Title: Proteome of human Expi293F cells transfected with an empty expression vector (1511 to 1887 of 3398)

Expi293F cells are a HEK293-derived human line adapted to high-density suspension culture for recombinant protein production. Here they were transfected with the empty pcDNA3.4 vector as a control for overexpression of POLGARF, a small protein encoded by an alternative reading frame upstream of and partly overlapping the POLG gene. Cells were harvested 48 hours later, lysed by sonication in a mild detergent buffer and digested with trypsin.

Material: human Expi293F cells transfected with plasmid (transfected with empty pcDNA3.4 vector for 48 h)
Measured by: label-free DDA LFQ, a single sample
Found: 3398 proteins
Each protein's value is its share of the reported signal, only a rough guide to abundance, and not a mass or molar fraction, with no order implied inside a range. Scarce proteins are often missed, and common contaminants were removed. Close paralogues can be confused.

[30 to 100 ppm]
gene,description
AATF,Protein AATF
ABHD14B,Putative protein-lysine deacylase ABHD14B
ACAA1,"3-ketoacyl-CoA thiolase, peroxisomal"
ACADSB,"Short/branched chain specific acyl-CoA dehydrogenase, mitochondrial"
ACO1,Cytoplasmic aconitate hydratase
ACTR1B,Beta-centractin
ADK,Adenosine kinase
ADPGK,ADP-dependent glucokinase
ADPRS,ADP-ribosylhydrolase ARH3
ADRM1,Proteasomal ubiquitin receptor ADRM1
AFG3L2,Mitochondrial inner membrane m-AAA protease component AFG3L2
AHCYL1,S-adenosylhomocysteine hydrolase-like protein 1
AK1,Adenylate kinase isoenzyme 1
AK3,"GTP:AMP phosphotransferase AK3, mitochondrial"
AKAP8L,A-kinase anchor protein 8-like
AKAP9,A-kinase anchor protein 9
ALDH1A2,Retinal dehydrogenase 2
ALDOC,Fructose-bisphosphate aldolase C
AMPD2,AMP deaminase 2
AP1M1,AP-1 complex subunit mu-1
AP2M1,AP-2 complex subunit mu
AP3B1,AP-3 complex subunit beta-1
ARL6IP5,PRA1 family protein 3
ARMC6,Armadillo repeat-containing protein 6
ARPC5,Actin-related protein 2/3 complex subunit 5
ATOX1,Copper transport protein ATOX1
ATP6V0A1,V-type proton ATPase 116 kDa subunit a 1
ATP6V1B2,"V-type proton ATPase subunit B, brain isoform"
ATP6V1G1,V-type proton ATPase subunit G 1
BACC1,BPTF-associated chromatin complex component 1
BCAT2,"Branched-chain-amino-acid aminotransferase, mitochondrial"
BOP1,Ribosome biogenesis protein BOP1
BPNT1,"3'(2'),5'-bisphosphate nucleotidase 1"
BRD2,Bromodomain-containing protein 2
C9orf78,Splicing factor C9orf78
CAMK1,Calcium/calmodulin-dependent protein kinase type 1
CAMK2D,Calcium/calmodulin-dependent protein kinase type II subunit delta
CAPN1,Calpain-1 catalytic subunit
CAPZA2,F-actin-capping protein subunit alpha-2
CBFB,Core-binding factor subunit beta
CCDC6,Coiled-coil domain-containing protein 6
CD2AP,CD2-associated protein
CD81,CD81 antigen
CDH2,Cadherin-2
CDK11B/CDK11A,Cyclin-dependent kinase 11B
CDK2,Cyclin-dependent kinase 2
CDK5,Cyclin-dependent kinase 5
CELF1,CUGBP Elav-like family member 1
CFDP1,Craniofacial development protein 1
CHCHD2/CHCHD2P9,Coiled-coil-helix-coiled-coil-helix domain-containing protein 2
CHD1L,Chromodomain-helicase-DNA-binding protein 1-like
CHMP1A,Charged multivesicular body protein 1a
CHP1,Calcineurin B homologous protein 1
CIAO2B,Cytosolic iron-sulfur assembly component 2B
CIP2A,Protein CIP2A
CISD2,CDGSH iron-sulfur domain-containing protein 2
CKS1B,Cyclin-dependent kinases regulatory subunit 1
CLCC1,Chloride channel CLIC-like protein 1
CLPTM1,Putative lipid scramblase CLPTM1
CLPTM1L,Lipid scramblase CLPTM1L
CLPX,"ATP-dependent clpX-like chaperone, mitochondrial"
CLUH,Clustered mitochondria protein homolog
CMAS,N-acylneuraminate cytidylyltransferase
CMTR1,Cap-specific mRNA (nucleoside-2'-O-)-methyltransferase 1
CNP,"2',3'-cyclic-nucleotide 3'-phosphodiesterase"
COMT,Catechol O-methyltransferase
COPG2,Coatomer subunit gamma-2
COPS6,COP9 signalosome complex subunit 6
COPS7B,COP9 signalosome complex subunit 7b
CORO1B,Coronin-1B
COX6A1,"Cytochrome c oxidase subunit 6A1, mitochondrial"
CPNE1,Copine-1
CPSF2,Cleavage and polyadenylation specificity factor subunit 2
CPSF7,Cleavage and polyadenylation specificity factor subunit 7
CPVL,Probable serine carboxypeptidase CPVL
CRNKL1,Crooked neck-like protein 1
CTPS2,CTP synthase 2
DAP3,Small ribosomal subunit protein mS29
DAZAP1,DAZ-associated protein 1
DDX10,Probable ATP-dependent RNA helicase DDX10
DDX24,ATP-dependent RNA helicase DDX24
DDX56,Probable ATP-dependent RNA helicase DDX56
DHCR24,Delta(24)-sterol reductase
DHFR,Dihydrofolate reductase
DHRS7,Dehydrogenase/reductase SDR family member 7
DHX36,ATP-dependent DNA/RNA helicase DHX36
DHX38,Pre-mRNA-splicing factor ATP-dependent RNA helicase PRP16
DIABLO,Diablo IAP-binding mitochondrial protein
DICER1,Endoribonuclease Dicer
DLG1,Disks large homolog 1
DNAJA3,"DnaJ homolog subfamily A member 3, mitochondrial"
DNAJB6,DnaJ homolog subfamily B member 6
DNAJC11,DnaJ homolog subfamily C member 11
DNAJC19,Mitochondrial import inner membrane translocase subunit TIM14
DOCK7,Dedicator of cytokinesis protein 7
DPYSL2,Dihydropyrimidinase-related protein 2
DRAP1,Dr1-associated corepressor
DTD1,D-aminoacyl-tRNA deacylase 1
DYNC1LI2,Cytoplasmic dynein 1 light intermediate chain 2
DYNLT1,Dynein light chain Tctex-type 1
EFL1,Elongation factor-like GTPase 1
EIF1B,Eukaryotic translation initiation factor 1b
ELOA,Elongin-A
ELOVL5,Very long chain fatty acid elongase 5
EPB41L3,Band 4.1-like protein 3
EPS15L1,Epidermal growth factor receptor substrate 15-like 1
ERLIN1,Erlin-1
ESF1,ESF1 homolog
EXOC4,Exocyst complex component 4
EXOSC6,Exosome complex component MTR3
FASTKD2,"FAST kinase domain-containing protein 2, mitochondrial"
FHL1,Four and a half LIM domains protein 1
FIP1L1,Pre-mRNA 3'-end-processing factor FIP1
FTO,Alpha-ketoglutarate-dependent dioxygenase FTO
GAA,Lysosomal alpha-glucosidase
GABARAPL2,Gamma-aminobutyric acid receptor-associated protein-like 2
GALNT2,Polypeptide N-acetylgalactosaminyltransferase 2
GATAD2A,Transcriptional repressor p66-alpha
GCC2,GRIP and coiled-coil domain-containing protein 2
GCDH,"Glutaryl-CoA dehydrogenase, mitochondrial"
GCLC,Glutamate--cysteine ligase catalytic subunit
GEMIN4,Gem-associated protein 4
GFM1,"Elongation factor G, mitochondrial"
GHITM,Growth hormone-inducible transmembrane protein
GIGYF2,GRB10-interacting GYF protein 2
GNAS,Guanine nucleotide-binding protein G(s) subunit alpha isoforms short
GOLIM4,Golgi integral membrane protein 4
GPATCH4,G patch domain-containing protein 4
GSTM2,Glutathione S-transferase Mu 2
GTF2F1,General transcription factor IIF subunit 1
GTF3C1,General transcription factor 3C polypeptide 1
GYG1,Glycogenin-1
H2AC1/H2AX,Histone H2A type 1-A
HBS1L,HBS1-like protein
HDDC3,"Guanosine-3',5'-bis(diphosphate) 3'-pyrophosphohydrolase MESH1"
HEBP1,Heme-binding protein 1
HELLS,Lymphoid-specific helicase
HEXB,Beta-hexosaminidase subunit beta
HINT2,Adenosine 5'-monophosphoramidase HINT2
HLA-C,"HLA class I histocompatibility antigen, C alpha chain"
HM13,Signal peptide peptidase
HMBS,Porphobilinogen deaminase
HMGN5,High mobility group nucleosome-binding domain-containing protein 5
HPF1,Histone PARylation factor 1
HSD17B12,Very-long-chain 3-oxoacyl-CoA reductase
HTATSF1,17S U2 SnRNP complex component HTATSF1
IPO8,Importin-8
IPO9,Importin-9
IQGAP2,Ras GTPase-activating-like protein IQGAP2
IRF2BP2,Interferon regulatory factor 2-binding protein 2
ISYNA1,Inositol-3-phosphate synthase 1
IVD,"Isovaleryl-CoA dehydrogenase, mitochondrial"
KDM1A,Lysine-specific histone demethylase 1A
KIFBP,KIF-binding protein
KPNA4,Importin subunit alpha-3
KRR1,KRR1 small subunit processome component homolog
LARP4,La-related protein 4
LARS2,"Leucine--tRNA ligase, mitochondrial"
LAS1L,Ribosomal biogenesis protein LAS1L
LIN7C,Protein lin-7 homolog C
LRBA,Lipopolysaccharide-responsive and beige-like anchor protein
LRPAP1,Alpha-2-macroglobulin receptor-associated protein
LSM12,Protein LSM12
LSM14A,Protein LSM14 homolog A
LSM5,U6 snRNA-associated Sm-like protein LSm5
LYPLA2,Acyl-protein thioesterase 2
LZIC,Protein LZIC
M6PR,Cation-dependent mannose-6-phosphate receptor
MAVS,Mitochondrial antiviral-signaling protein
MAZ,Myc-associated zinc finger protein
MCCC2,"Methylcrotonoyl-CoA carboxylase beta chain, mitochondrial"
METAP1,Methionine aminopeptidase 1
METTL3,N(6)-adenosine-methyltransferase catalytic subunit METTL3
MFAP1,Microfibrillar-associated protein 1
MIA3,Transport and Golgi organization protein 1 homolog
MID1,E3 ubiquitin-protein ligase Midline-1
MLEC,Malectin
MMAB,Corrinoid adenosyltransferase MMAB
MMS19,MMS19 nucleotide excision repair protein homolog
MOB1A,MOB kinase activator 1A
MRPL13,Large ribosomal subunit protein uL13m
MRPL16,Large ribosomal subunit protein uL16m
MRPL17,Large ribosomal subunit protein bL17m
MRPL27,Large ribosomal subunit protein bL27m
MRPL30,Large ribosomal subunit protein uL30m
MRPL4,Large ribosomal subunit protein uL4m
MRPL40,Large ribosomal subunit protein mL40
MRPL41,Large ribosomal subunit protein mL41
MRPL47,Large ribosomal subunit protein uL29m
MRPL55,Large ribosomal subunit protein mL55
MRPS18A,Large ribosomal subunit protein mL66
MRPS23,Small ribosomal subunit protein mS23
MRPS26,Small ribosomal subunit protein mS26
MRPS31,Small ribosomal subunit protein mS31
MRPS6,Small ribosomal subunit protein bS6m
MTHFD2,"Bifunctional methylenetetrahydrofolate dehydrogenase/cyclohydrolase, mitochondrial"
MTX1,Metaxin-1
MYG1,MYG1 exonuclease
MYL1/MYL3,"Myosin light chain 1/3, skeletal muscle isoform"
MYO1B,Unconventional myosin-Ib
NCAPG,Condensin complex subunit 3
NCBP1,Nuclear cap-binding protein subunit 1
NCSTN,Nicastrin
NDUFA12,NADH dehydrogenase [ubiquinone] 1 alpha subcomplex subunit 12
NDUFA6,NADH dehydrogenase [ubiquinone] 1 alpha subcomplex subunit 6
NDUFA7,NADH dehydrogenase [ubiquinone] 1 alpha subcomplex subunit 7
NDUFAF2,NADH dehydrogenase [ubiquinone] 1 alpha subcomplex assembly factor 2
NDUFAF4,NADH dehydrogenase [ubiquinone] 1 alpha subcomplex assembly factor 4
NDUFB4,NADH dehydrogenase [ubiquinone] 1 beta subcomplex subunit 4
NDUFC2/NDUFC2-KCTD14,NADH dehydrogenase [ubiquinone] 1 subunit C2
NDUFV3,"NADH dehydrogenase [ubiquinone] flavoprotein 3, mitochondrial"
NOC4L,Nucleolar complex protein 4 homolog
NOL10,Nucleolar protein 10
NOL9,Polynucleotide 5'-hydroxyl-kinase NOL9
NOMO1/NOMO2/NOMO3,BOS complex subunit NOMO1
NPC2,NPC intracellular cholesterol transporter 2
NTMT1,N-terminal Xaa-Pro-Lys N-methyltransferase 1
NTPCR,Cancer-related nucleoside-triphosphatase
NUCB1,Nucleobindin-1
NUFIP2,FMR1-interacting protein NUFIP2
NUP160,Nuclear pore complex protein Nup160
NUP54,Nucleoporin p54
OCIAD1,OCIA domain-containing protein 1
OGA,Protein O-GlcNAcase
OSBPL8,Oxysterol-binding protein-related protein 8
P3H1,Prolyl 3-hydroxylase 1
PAFAH1B2,Platelet-activating factor acetylhydrolase IB subunit alpha2
PAWR,PRKC apoptosis WT1 regulator protein
PBDC1,Protein PBDC1
PCBD1,Pterin-4-alpha-carbinolamine dehydratase
PCK2,"Phosphoenolpyruvate carboxykinase [GTP], mitochondrial"
PCM1,Pericentriolar material 1 protein
PCNP,PEST proteolytic signal-containing nuclear protein
PDCL3,Phosducin-like protein 3
PDLIM3,PDZ and LIM domain protein 3
PEX19,Peroxisomal biogenesis factor 19
PFDN6,Prefoldin subunit 6
PFN2,Profilin-2
PGLS,6-phosphogluconolactonase
PGRMC2,Membrane-associated progesterone receptor component 2
PHF6,PHD finger protein 6
PHPT1,14 kDa phosphohistidine phosphatase
PICALM,Phosphatidylinositol-binding clathrin assembly protein
PIR,Pirin
PITHD1,PITH domain-containing protein 1
PLCG1,"1-phosphatidylinositol 4,5-bisphosphate phosphodiesterase gamma-1"
PLOD2,"Procollagen-lysine,2-oxoglutarate 5-dioxygenase 2"
PM20D2,Xaa-Arg dipeptidase
PNO1,RNA-binding protein PNO1
POFUT1,GDP-fucose protein O-fucosyltransferase 1
POGLUT3,Protein O-glucosyltransferase 3
POLD2,DNA polymerase delta subunit 2
POLR1C,DNA-directed RNA polymerases I and III subunit RPAC1
POLR2A,DNA-directed RNA polymerase II subunit RPB1
POLR2E,"DNA-directed RNA polymerases I, II, and III subunit RPABC1"
POR,NADPH--cytochrome P450 reductase
PPIE,Peptidyl-prolyl cis-trans isomerase E
PPP1R12A,Protein phosphatase 1 regulatory subunit 12A
PPP1R2/PPP1R2B,Protein phosphatase inhibitor 2
PPP1R7,Protein phosphatase 1 regulatory subunit 7
PPP1R8,Nuclear inhibitor of protein phosphatase 1
PPP2R5D,Serine/threonine-protein phosphatase 2A 56 kDa regulatory subunit delta isoform
PPT1,Palmitoyl-protein thioesterase 1
PRKRA,Interferon-inducible double-stranded RNA-dependent protein kinase activator A
PRP4K,Serine/threonine-protein kinase PRP4 homolog
PRPF3,U4/U6 small nuclear ribonucleoprotein Prp3
PRPF31,U4/U6 small nuclear ribonucleoprotein Prp31
PRPS2,Ribose-phosphate pyrophosphokinase 2
PRXL2A,Peroxiredoxin-like 2A
PSMD9,26S proteasome non-ATPase regulatory subunit 9
PTGFRN,Prostaglandin F2 receptor negative regulator
PTRHD1,Putative peptidyl-tRNA hydrolase PTRHD1
PUM1,Pumilio homolog 1
PUS7,Pseudouridylate synthase 7 homolog
PYCR3,Pyrroline-5-carboxylate reductase 3
RAB5A,Ras-related protein Rab-5A
RAB8A,Ras-related protein Rab-8A
RAB9A,Ras-related protein Rab-9A
RAE1,mRNA export factor RAE1
RBM15,RNA-binding protein 15
RBM17,Splicing factor 45
RBM34,RNA-binding protein 34
RECQL,ATP-dependent DNA helicase Q1
REEP5,Receptor expression-enhancing protein 5
RFC3,Replication factor C subunit 3
RHEB,GTP-binding protein Rheb
RNF2,E3 ubiquitin-protein ligase RING2
RNF20,E3 ubiquitin-protein ligase BRE1A
ROCK1,Rho-associated protein kinase 1
ROCK2,Rho-associated protein kinase 2
RPAP3,RNA polymerase II-associated protein 3
RPL26L1,Ribosomal protein uL24-like
RPL30,Large ribosomal subunit protein eL30
RPL7L1,Ribosomal protein uL30-like
RPP30,Ribonuclease P protein subunit p30
RPS27L,Ribosomal protein eS27-like
RRP1,Ribosomal RNA processing protein 1 homolog A
RRP15,RRP15-like protein
RTCA,RNA 3'-terminal phosphate cyclase
SAFB2,Scaffold attachment factor B2
SART3,"Spliceosome associated factor 3, U4/U6 recycling protein"
SBDS,Ribosome maturation protein SBDS
SCAMP1,Secretory carrier-associated membrane protein 1
SDF2L1,Stromal cell-derived factor 2-like protein 1
SEC16A,Protein transport protein Sec16A
SEC24C,Protein transport protein Sec24C
SEPHS1,"Selenide, water dikinase 1"
SEPTIN8,Septin-8
SF3B4,Splicing factor 3B subunit 4
SH3BGRL,Adapter SH3BGRL
SHTN1,Shootin-1
SLTM,SAFB-like transcription modulator
SMAP1,Stromal membrane-associated protein 1
SMARCC2,SWI/SNF complex subunit SMARCC2
SMARCE1,SWI/SNF-related matrix-associated actin-dependent regulator of chromatin subfamily E member 1
SMNDC1,Survival of motor neuron-related-splicing factor 30
SNAP23,Synaptosomal-associated protein 23
SNRPC,U1 small nuclear ribonucleoprotein C
SNX1,Sorting nexin-1
SNX5,Sorting nexin-5
SNX9,Sorting nexin-9
SORD,Sorbitol dehydrogenase
SPC24,Kinetochore protein Spc24
SPTLC1,Serine palmitoyltransferase 1
SSR1,Translocon-associated protein subunit alpha
STAT3,Signal transducer and activator of transcription 3
STT3B,Dolichyl-diphosphooligosaccharide--protein glycosyltransferase subunit STT3B
SUCLA2,"Succinate--CoA ligase [ADP-forming] subunit beta, mitochondrial"
SUGP2,SURP and G-patch domain-containing protein 2
SUMO3,Small ubiquitin-related modifier 3
SYNJ2BP,Synaptojanin-2-binding protein
TARS2,"Threonine--tRNA ligase, mitochondrial"
TBL2,Transducin beta-like protein 2
TECR,Very-long-chain enoyl-CoA reductase
TERF2IP,Telomeric repeat-binding factor 2-interacting protein 1
TES,Testin
TEX10,Testis-expressed protein 10
TFIP11,Tuftelin-interacting protein 11
THUMPD1,THUMP domain-containing protein 1
THYN1,Thymocyte nuclear protein 1
TIMM9,Mitochondrial import inner membrane translocase subunit Tim9
TIPRL,TIP41-like protein
TMED2,Transmembrane emp24 domain-containing protein 2
TMEM33,Transmembrane protein 33
TP53BP1,TP53-binding protein 1
TPM2,Tropomyosin beta chain
TPP1,Tripeptidyl-peptidase 1
TRIP12,E3 ubiquitin-protein ligase TRIP12
TRUB1,Pseudouridylate synthase TRUB1
TUBA1C,Tubulin alpha-1C chain
TXN2,"Thioredoxin, mitochondrial"
TXNDC9,Thioredoxin domain-containing protein 9
TXNL1,Thioredoxin-like protein 1
TYMS,Thymidylate synthase
U2AF1,Splicing factor U2AF 35 kDa subunit
UBE2S,Ubiquitin-conjugating enzyme E2 S
UBE2V1,Ubiquitin-conjugating enzyme E2 variant 1
UBQLN2,Ubiquilin-2
UFD1,Ubiquitin recognition factor in ER-associated degradation protein 1
UHRF1,E3 ubiquitin-protein ligase UHRF1
UQCRQ,Cytochrome b-c1 complex subunit 8
UTP15,U3 small nucleolar RNA-associated protein 15 homolog
VAMP8,Vesicle-associated membrane protein 8
VASP,Vasodilator-stimulated phosphoprotein
VPS26A,Vacuolar protein sorting-associated protein 26A
VPS45,Vacuolar protein sorting-associated protein 45
WDR18,WD repeat-containing protein 18
WDR43,WD repeat-containing protein 43
WDR75,WD repeat-containing protein 75
WDR77,Methylosome protein WDR77
WNK1,Serine/threonine-protein kinase WNK1
WTAP,Pre-mRNA-splicing regulator WTAP
XAB2,Pre-mRNA-splicing factor SYF1
XPO7,Exportin-7
YARS2,"Tyrosine--tRNA ligase, mitochondrial"
YKT6,Synaptobrevin homolog YKT6
YME1L1,ATP-dependent zinc metalloprotease YME1L1